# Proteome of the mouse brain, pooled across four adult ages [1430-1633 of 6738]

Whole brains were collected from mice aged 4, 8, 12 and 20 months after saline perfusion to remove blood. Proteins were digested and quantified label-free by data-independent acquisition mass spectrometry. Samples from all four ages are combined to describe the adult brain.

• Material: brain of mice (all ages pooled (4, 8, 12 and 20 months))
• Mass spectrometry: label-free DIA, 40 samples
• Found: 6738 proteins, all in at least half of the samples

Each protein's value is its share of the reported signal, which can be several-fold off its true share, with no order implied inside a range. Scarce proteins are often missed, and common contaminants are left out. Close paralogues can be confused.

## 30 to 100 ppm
1700037H04Rik (RIKEN cDNA 1700037H04 gene) [F8WIU1]; Abr (Active breakpoint cluster region-related protein) [Q5SSL4]; Acadm (Medium-chain specific acyl-CoA dehydrogenase, mitochondrial) [P45952]; Acadvl (Very long-chain specific acyl-CoA dehydrogenase, mitochondrial) [P50544]; Acan (Aggrecan core protein) [Q61282]; Acot9 (Acyl-coenzyme A thioesterase 9, mitochondrial) [Q9R0X4]; Akr7a2 (Aflatoxin B1 aldehyde reductase member 2) [Q8CG76]; Aldh4a1 (Delta-1-pyrroline-5-carboxylate dehydrogenase, mitochondrial) [Q8CHT0]; Alg2 (Alpha-1,3/1,6-mannosyltransferase ALG2) [Q9DBE8]; Anp32b (Acidic leucine-rich nuclear phosphoprotein 32 family member B) [Q9EST5]; Ap3d1 (AP-3 complex subunit delta-1) [O54774]; Apeh (Acylamino-acid-releasing enzyme) [Q8R146]; Armc1 (Armadillo repeat-containing protein 1) [Q9D7A8]; Arpp21 (cAMP-regulated phosphoprotein 21) [Q9DCB4]; Asns (Asparagine synthetase [glutamine-hydrolyzing]) [Q61024]; Atad3a (ATPase family AAA domain-containing protein 3A) [Q925I1]; Atg16l1 (Autophagy-related protein 16-1) [Q8C0J2]; Atxn10 (Ataxin-10) [P28658]; Blvrb (Flavin reductase (NADPH)) [Q923D2]; C1qc (Complement C1q subcomponent subunit C) [Q02105]; Camk1d (Calcium/calmodulin-dependent protein kinase type 1D) [Q8BW96]; Cask (Peripheral plasma membrane protein CASK) [O70589]; Chmp4b (Charged multivesicular body protein 4b) [Q9D8B3]; Chmp5 (Charged multivesicular body protein 5) [Q9D7S9]; Ckap5 (Cytoskeleton-associated protein 5) [A2AGT5]; Clpp (ATP-dependent Clp protease proteolytic subunit, mitochondrial) [O88696]; Cmtm5 (CKLF-like MARVEL transmembrane domain-containing protein 5) [Q9D6G9]; Cnbp (CCHC-type zinc finger nucleic acid binding protein) [P53996].
Comtd1 (Catechol O-methyltransferase domain-containing protein 1) [Q8BIG7]; Cops7a (COP9 signalosome complex subunit 7a) [Q9CZ04]; Cpped1 (Serine/threonine-protein phosphatase CPPED1) [Q8BFS6]; Cryz (Quinone oxidoreductase) [P47199]; Csnk1a1 (Casein kinase I isoform alpha) [Q8BK63]; Ctnnd2 (Catenin delta-2) [O35927]; Cul1 (Cullin-1) [Q9WTX6]; Cyb5r1 (NADH-cytochrome b5 reductase 1) [Q9DB73]; Cyfip1 (Cytoplasmic FMR1-interacting protein 1) [Q7TMB8]; Cyria (CYFIP-related Rac1 interactor A) [Q8BHZ0]; Dazap1 (DAZ-associated protein 1) [Q9JII5]; Ddc (Aromatic-L-amino-acid decarboxylase) [O88533]; Ddost (Dolichyl-diphosphooligosaccharide--protein glycosyltransferase 48 kDa subunit) [O54734]; Dhrs1 (Dehydrogenase/reductase SDR family member 1) [Q99L04]; Dhx9 (ATP-dependent RNA helicase A) [O70133]; Dnaja3 (DnaJ homolog subfamily A member 3, mitochondrial) [Q99M87]; Dnajb6 (DnaJ homolog subfamily B member 6) [O54946]; Dnm2 (Dynamin-2) [P39054]; Eif3a (Eukaryotic translation initiation factor 3 subunit A) [P23116]; Eif4e (Eukaryotic translation initiation factor 4E) [P63073]; Eps15l1 (Epidermal growth factor receptor substrate 15-like 1) [Q60902]; Eri3 (ERI1 exoribonuclease 3) [Q8C460]; Erlin2 (Erlin-2) [Q8BFZ9]; Ethe1 (Persulfide dioxygenase ETHE1, mitochondrial) [Q9DCM0]; Exoc8 (Exocyst complex component 8) [Q6PGF7]; Exog (Nuclease EXOG, mitochondrial) [Q8C163]; Fah (Fumarylacetoacetase) [P35505]; Fam131b (Protein FAM131B) [Q3TY60].
Fam210a (Protein FAM210A) [Q8BGY7]; Farp1 (FERM, ARHGEF and pleckstrin domain-containing protein 1) [F8VPU2]; Fhl1 (Four and a half LIM domains protein 1) [P97447]; Fkbp8 (Peptidyl-prolyl cis-trans isomerase FKBP8) [O35465]; Flot2 (Flotillin-2) [Q60634]; Fnbp1l (Formin-binding protein 1-like) [Q8K012]; Fubp1 (Far upstream element-binding protein 1) [Q91WJ8]; G3bp2 (Ras GTPase-activating protein-binding protein 2) [P97379]; Gclm (Glutamate--cysteine ligase regulatory subunit) [O09172]; Gcsh (Glycine cleavage system H protein, mitochondrial) [Q91WK5]; Gdpd1 (Lysophospholipase D GDPD1) [Q9CRY7]; Gk (Glycerol kinase) [Q64516]; Gmpr (GMP reductase 1) [Q9DCZ1]; Gnai3 (Guanine nucleotide-binding protein G(i) subunit alpha-3) [Q9DC51]; Gnb4 (Guanine nucleotide-binding protein subunit beta-4) [P29387]; Gng13 (Guanine nucleotide-binding protein G(I)/G(S)/G(O) subunit gamma-13) [Q9JMF3]; Gpr37 (Prosaposin receptor GPR37) [Q9QY42]; Gprc5b (G-protein coupled receptor family C group 5 member B) [Q923Z0]; Grm1 (Metabotropic glutamate receptor 1) [P97772]; Gsn (Gelsolin) [P13020]; Gsr (Glutathione reductase, mitochondrial) [P47791]; Gstm7 (Glutathione S-transferase Mu 7) [Q80W21]; H2ac4/H2ac6/H2ac7/… (Histone H2A type 1-B) [C0HKE1]; Hcn2 (Potassium/sodium hyperpolarization-activated cyclic nucleotide-gated channel 2) [O88703]; Ildr2 (Immunoglobulin-like domain-containing receptor 2) [B5TVM2]; Impact (Protein IMPACT) [O55091]; Kcna2 (Potassium voltage-gated channel subfamily A member 2) [P63141]; Kcna3 (Potassium voltage-gated channel subfamily A member 3) [P16390].
Kgd4 (Alpha-ketoglutarate dehydrogenase component 4) [Q9CQX8]; Kif21a (Kinesin-like protein KIF21A) [Q9QXL2]; Klc1 (Kinesin light chain 1) [O88447]; Kpna4 (Importin subunit alpha-3) [O35343]; Lcmt1 (Leucine carboxyl methyltransferase 1) [A2RTH5]; Lrp1 (Prolow-density lipoprotein receptor-related protein 1) [Q91ZX7]; Lrrc59 (Leucine-rich repeat-containing protein 59) [Q922Q8]; Macrod1 (ADP-ribose glycohydrolase MACROD1) [Q922B1]; Macroh2a2 (Core histone macro-H2A.2) [Q8CCK0]; Map1s (Microtubule-associated protein 1S) [Q8C052]; Map2k4 (Dual specificity mitogen-activated protein kinase kinase 4) [P47809]; Mapk10 (Mitogen-activated protein kinase 10) [Q61831]; Marcksl1 (MARCKS-related protein) [P28667]; Mccc2 (Methylcrotonoyl-CoA carboxylase beta chain, mitochondrial) [Q3ULD5]; Mdp1 (Magnesium-dependent phosphatase 1) [Q9D967]; Mecr (Enoyl-[acyl-carrier-protein] reductase, mitochondrial) [Q9DCS3]; Mink1 (Misshapen-like kinase 1) [Q9JM52]; Msmo1 (Methylsterol monooxygenase 1) [Q9CRA4]; mt-Co3 (Cytochrome c oxidase subunit 3) [P00416]; Mt2 (Metallothionein-2) [P02798]; Mtcl3 (Microtubule cross-linking factor 3) [Q6NZL0]; Mtx1 (Metaxin-1) [P47802]; Myadm (Myeloid-associated differentiation marker) [O35682]; Nbea (Neurobeachin) [Q9EPN1]; Ncs1 (Neuronal calcium sensor 1) [Q8BNY6]; Ndufv3 (Complex I-9kD) [Q3U422]; Necab2 (N-terminal EF-hand calcium-binding protein 2) [Q91ZP9]; Nmt1 (Glycylpeptide N-tetradecanoyltransferase 1) [O70310].
Nptx1 (Neuronal pentraxin-1) [Q62443]; Nucks1 (Nuclear ubiquitous casein and cyclin-dependent kinase substrate 1) [Q80XU3]; Ociad1 (OCIA domain-containing protein 1) [Q9CRD0]; Olfm1 (Noelin) [O88998]; Pacsin2 (Protein kinase C and casein kinase substrate in neurons protein 2) [Q9WVE8]; Padi2 (Protein-arginine deiminase type-2) [Q08642]; Pdcd5 (Programmed cell death protein 5) [P56812]; Pde1a (Dual specificity calcium/calmodulin-dependent 3',5'-cyclic nucleotide phosphodiesterase 1A) [Q61481]; Pdk3 ([Pyruvate dehydrogenase (acetyl-transferring)] kinase isozyme 3, mitochondrial) [Q922H2]; Pex5l (PEX5-related protein) [Q8C437]; Pfas (Phosphoribosylformylglycinamidine synthase) [Q5SUR0]; Pfdn1 (Prefoldin subunit 1) [Q9CWM4]; Pfdn2 (Prefoldin subunit 2) [O70591]; Pfdn5 (Prefoldin subunit 5) [Q9WU28]; Phactr1 (Phosphatase and actin regulator 1) [Q2M3X8]; Pi4ka (Phosphatidylinositol 4-kinase alpha) [E9Q3L2]; Pip4k2c (Phosphatidylinositol 5-phosphate 4-kinase type-2 gamma) [Q91XU3]; Ppfia3 (Liprin-alpha-3) [P60469]; Ppp1r9b (Neurabin-2) [Q6R891]; Ppt1 (Palmitoyl-protein thioesterase 1) [O88531]; Prmt1 (Protein arginine N-methyltransferase 1) [Q9JIF0]; Prpsap2 (Phosphoribosyl pyrophosphate synthase-associated protein 2) [Q8R574]; Psmd1 (26S proteasome non-ATPase regulatory subunit 1) [Q3TXS7]; Psmd3 (26S proteasome non-ATPase regulatory subunit 3) [P14685]; Psmd6 (26S proteasome non-ATPase regulatory subunit 6) [Q99JI4]; Pspc1 (Paraspeckle component 1) [Q8R326]; Ptk2b (Protein-tyrosine kinase 2-beta) [Q9QVP9]; Ptpra (Receptor-type tyrosine-protein phosphatase alpha) [P18052].
Qki (KH domain-containing RNA-binding protein QKI) [Q9QYS9]; Rab33b (Ras-related protein Rab-33B) [O35963]; Rab4b (Ras-related protein Rab-4B) [Q91ZR1]; Rab8b (Ras-related protein Rab-8B) [P61028]; Rac3 (Ras-related C3 botulinum toxin substrate 3) [P60764]; Rap1gap (Rap1 GTPase-activating protein 1) [A2ALS5]; Rars1 (Arginine--tRNA ligase, cytoplasmic) [Q9D0I9]; Rcn2 (Reticulocalbin-2) [Q8BP92]; Rgs7 (Regulator of G-protein signaling 7) [O54829]; Rgs7bp (Regulator of G-protein signaling 7-binding protein) [Q8BQP9]; Rheb (GTP-binding protein Rheb) [Q921J2]; Rims1 (Regulating synaptic membrane exocytosis protein 1) [Q99NE5]; Rock2 (Rho-associated protein kinase 2) [P70336]; Romo1 (Reactive oxygen species modulator 1) [P60603]; Rpl29 (Large ribosomal subunit protein eL29) [P47915]; Rpl39 (Large ribosomal subunit protein eL39) [P62892]; Rpn1 (Dolichyl-diphosphooligosaccharide--protein glycosyltransferase subunit 1) [Q91YQ5]; Rps15 (Small ribosomal subunit protein uS19) [P62843]; Rps17 (Small ribosomal subunit protein eS17) [P63276]; Rps29 (Small ribosomal subunit protein uS14) [P62274]; Sacm1l (Phosphatidylinositol-3-phosphatase SAC1) [Q9EP69]; Sbf1 (Myotubularin-related protein 5) [Q6ZPE2]; Scn1b (Sodium channel regulatory subunit beta-1) [P97952]; Sec14l2 (SEC14-like protein 2) [Q99J08]; Septin9 (Septin-9) [Q80UG5]; Shisa7 (Protein shisa-7) [Q8C3Q5]; Sik3 (Serine/threonine-protein kinase SIK3) [Q6P4S6]; Slc25a1 (Tricarboxylate transport protein, mitochondrial) [Q8JZU2].
Slc44a2 (Choline transporter-like protein 2) [Q8BY89]; Slk (STE20-like serine/threonine-protein kinase) [O54988]; Smim20 (Small integral membrane protein 20) [D3Z7Q2]; Sncg (Gamma-synuclein) [Q9Z0F7]; Snd1 (Staphylococcal nuclease domain-containing protein 1) [Q78PY7]; Snta1 (Alpha-1-syntrophin) [Q61234]; Snx2 (Sorting nexin-2) [Q9CWK8]; Sptb (Spectrin beta chain, erythrocytic) [P15508]; Src (Proto-oncogene tyrosine-protein kinase Src) [P05480]; Srgap3 (SLIT-ROBO Rho GTPase-activating protein 3) [Q812A2]; Srm (Spermidine synthase) [Q64674]; Stam (Signal transducing adapter molecule 1) [P70297]; Strap (Serine-threonine kinase receptor-associated protein) [Q9Z1Z2]; Strn (Striatin) [O55106]; Stum (Protein stum homolog) [Q0VBF8]; Stxbp5 (Syntaxin-binding protein 5) [Q8K400]; Stxbp5l (Syntaxin-binding protein 5-like) [Q5DQR4]; Sult4a1 (Sulfotransferase 4A1) [P63046]; Svip (Small VCP/p97-interacting protein) [Q3UZP4]; Syn3 (Synapsin-3) [Q8JZP2]; Syt12 (Synaptotagmin-12) [Q920N7]; Tars1 (Threonine--tRNA ligase 1, cytoplasmic) [Q9D0R2]; Tfam (Transcription factor A, mitochondrial) [P40630]; Them4 (Acyl-coenzyme A thioesterase THEM4) [Q3UUI3]; Thnsl1 (Threonine synthase-like 1) [Q8BH55]; Tmem33 (Transmembrane protein 33) [Q9CR67]; Tmx3 (Protein disulfide-isomerase TMX3) [Q8BXZ1]; Tra2b (Transformer-2 protein homolog beta) [P62996].
Trim2 (Tripartite motif-containing protein 2) [Q9ESN6]; Unc13a (Protein unc-13 homolog A) [Q4KUS2]; Vcl (Vinculin) [Q64727]; Vps51 (Vacuolar protein sorting-associated protein 51 homolog) [Q3UVL4]; Wbp2 (WW domain-binding protein 2) [P97765]; Ykt6 (Synaptobrevin homolog YKT6) [Q9CQW1]; Zc2hc1a (Zinc finger C2HC domain-containing protein 1A) [Q8BJH1]; Znf638 (Zinc finger protein 638) [Q61464].